**TRPV4 Transient receptor potential cation channel subfamily V member 4 in Homo sapiens**

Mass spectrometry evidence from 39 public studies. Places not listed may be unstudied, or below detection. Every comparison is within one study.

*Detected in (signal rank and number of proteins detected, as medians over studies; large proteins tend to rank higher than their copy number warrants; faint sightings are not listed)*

• articular chondrocytes; #300 of 7200 (1 study)
• cartilage; #380 of 620 (1 study)
• iPSC-derived macrophages; #2700 of 9100 (1 study)
• cartilage chondrocytes; #1800 of 3100 (1 study)
• A375 cells; #3100 of 8000 (5 studies, 2500 to 5100)
• WM239A cells; #3300 of 7200 (1 study)
• MDA-MB-231 cells; #3900 of 9400 (1 study)
• Calu-3 cells; #3600 of 7400 (1 study)
• monocyte-derived macrophages; #2900 of 4300 (1 study)
• dermal fibroblasts; #3500 of 5900 (1 study)
• cerebral organoids; #4300 of 7800 (1 study)
• iPSC-derived microglia; #4000 of 6500 (1 study)
• Calu-3 cells (Homo sapiens with Severe acute respiratory syndrome coronavirus 2); #4300 of 7400 (2 studies, 3900 to 4700)
• COR-L24 cells; #4700 of 8500 (1 study)
• KYSE-270 cells; #4700 of 8300 (1 study)
• kidney tubulointerstitium; #4400 of 6800 (1 study)
• SU.86.86 cells; #5400 of 7900 (1 study)
• lung endothelial cells; #5900 of 8500 (1 study)
• SK-MEL-28 cells; #6700 of 11000 (1 study)

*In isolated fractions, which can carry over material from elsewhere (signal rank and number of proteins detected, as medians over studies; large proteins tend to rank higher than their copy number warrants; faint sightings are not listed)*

• U2OS cells, chromatin; #850 of 3100 (1 study)
• retinal pigment epithelium, mitochondria-enriched fraction; #1000 of 4100 (1 study)

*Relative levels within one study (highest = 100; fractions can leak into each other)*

• pleura cancer cell lines 100, thyroid cancer cells 65, autonomic ganglia cancer cell lines 33
• HCC1569 cells 100, HCC1937 cells 47, MCF7 cells 34, HCC1187 cells 30, down to HCC1954 cells 17

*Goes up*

• human A375 melanoma cells; CR-1-31-B (10 nM, 36 h) vs DMSO: 1.7× (n=4)
• NP-40-insoluble fraction of human IMR90 lung fibroblasts; replicative senescent vs proliferative: 2.9× (n=4)
• NP-40-insoluble fraction of human IMR90 lung fibroblasts; replicative senescent vs proliferative, both ATP-supplemented: 3.2× (n=4)
• NP-40-soluble fraction of human IMR90 lung fibroblasts; replicative senescent vs proliferative: 2.2× (n=4)
• NP-40-soluble fraction of human IMR90 lung fibroblasts; replicative senescent vs proliferative, both ATP-supplemented: 2.3× (n=4)
• total lysate of human IMR90 lung fibroblasts; replicative senescent vs proliferative: 2× (n=4)
• human IMR90 lung fibroblasts; replicative senescent vs proliferative cells: 1.9× (n=4)
• human IMR90 lung fibroblasts; replicative senescence vs proliferative cells: 1.9× (n=4)
• human IMR90 lung fibroblasts; replicative senescence vs proliferative: 2.5× (n=4)
• human IMR90 lung fibroblasts; replicative senescence vs proliferative, both treated with 8 uM Bortezomib for 4 h: 2.5× (n=4)
• H9 human embryonic stem cells differentiating into induced neurons by NGN2 induction; day 1 vs day 0 of neuronal differentiation: 7.4× (n=2)
• H9 human embryonic stem cells differentiating into induced neurons by NGN2 induction; day 2 vs day 0 of neuronal differentiation: 13× (n=2)
• H9 human embryonic stem cells differentiating into induced neurons by NGN2 induction; day 4 vs day 0 of neuronal differentiation: 6.8× (n=2)
• H9 human embryonic stem cells differentiating into induced neurons by NGN2 induction; day 6 vs day 0 of neuronal differentiation: 3.5× (n=2)
• human Ff-I01 iPSCs differentiated into hepatocyte-like cells in 2D culture; day 7 of differentiation vs day 0 iPSCs: 2.8× (n=3)
• human Ff-I01 iPSCs differentiated into hepatocyte-like cells in 2D culture; day 9 of differentiation vs day 0 iPSCs: 2.9× (n=3)
• human Ff-I01 iPSCs differentiated into hepatocyte-like cells in 2D culture; day 11 of differentiation vs day 0 iPSCs: 2.8× (n=3)
• human Ff-I01 iPSCs differentiated into hepatocyte-like cells in 2D culture; day 13 of differentiation vs day 0 iPSCs: 7.5× (n=3); this study has 2 more such comparisons
• human K029A melanoma cells; pitavastatin (24 h) vs DMSO, in BRAF-inhibitor resistant cells: 1.7× (n=3)
• human K029A melanoma cells; chronic BRAF-inhibitor resistant vs parental, both DMSO-treated: 2.4× (n=3)
• chronically BRAF-inhibitor adapted human K029A melanoma cells; pitavastatin (24 h) vs DMSO, in LacZ-expressing cells: 1.8× (n=3)
• early-stage non-small cell lung cancer tumours; squamous cell carcinoma vs adenocarcinoma: 1.4× (n=32)
• human naive pluripotent stem cells differentiated in 2D culture toward trophectoderm; 2% DMSO vs N2B27 medium without DMSO: 2.3×
• chromatin fraction of human U2OS cells; H2O2 (60 min) vs untreated: 1.6× (n=4)

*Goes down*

• human Calu-3 lung adenocarcinoma cells; ancestral SARS-CoV-2 (7 days) vs UV-inactivated ancestral virus: 1.3× (n=3)
• human Calu-3 lung adenocarcinoma cells; ancestral SARS-CoV-2 (7 days) vs not infected: 1.4× (n=3)
• human Calu-3 lung adenocarcinoma cells; alpha variant SARS-CoV-2 (7 days) vs not infected: 1.4× (n=3)
• human Hep3B hepatoma cells with endogenous PNPLA3 (HiBiT-tagged); PNPLA3-I148M vs wild-type PNPLA3: 1.6× (n=8)
• human Hep3B hepatoma cells with endogenous PNPLA3 (HiBiT-tagged); PNPLA3-I148M vs wild-type PNPLA3, both treated with oleic acid for 16 h: 1.4× (n=8)
• human induced pluripotent stem cells 201B7 vs human dermal fibroblasts HDF1388 in culture; iPSC 201B7 vs parental dermal fibroblasts: quantified only in Fibroblasts (n=3)
• human K029A melanoma cells; pitavastatin plus GGPP vs pitavastatin alone, in BRAF-inhibitor resistant cells: 2× (n=3)
• human induced pluripotent stem cell-derived retinal pigment epithelium monolayers; 48 h after enzymatic dissociation vs undissociated monolayer: 1.7× (n=3)

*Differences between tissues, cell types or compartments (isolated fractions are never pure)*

• extracellular vesicles from human MDA-MB-231 breast cancer cells; MoVes vs small EVs: quantified only in MoVes (n=3)

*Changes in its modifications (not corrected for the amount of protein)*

• S134 phosphorylation (Q9HBA0): human D425 medulloblastoma cells; bFGF (50 ng/ml, 5 min) vs PBS, both with DMSO pretreatment: 1.3× higher (n=3)
• S134 phosphorylation (Q9HBA0): human D425 medulloblastoma cells; bFGF (50 ng/ml, 5 min) vs PBS, both with Prostetin pretreatment: 1.3× higher (n=3)